S100A4 Protein S100 in Cavia porcellus [A0A286XC48]

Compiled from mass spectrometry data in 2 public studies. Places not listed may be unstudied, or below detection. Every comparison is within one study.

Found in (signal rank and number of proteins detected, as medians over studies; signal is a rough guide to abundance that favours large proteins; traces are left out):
• sclera	rank 630 of 6100 (1 study)
• choroid	rank 1000 of 6700 (1 study)
• retina	rank 4300 of 6600 (1 study)

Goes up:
• aortic constriction plus isoproterenol heart failure vs sham control, in left ventricle free wall of guinea pig hearts: 1.8× (n=4)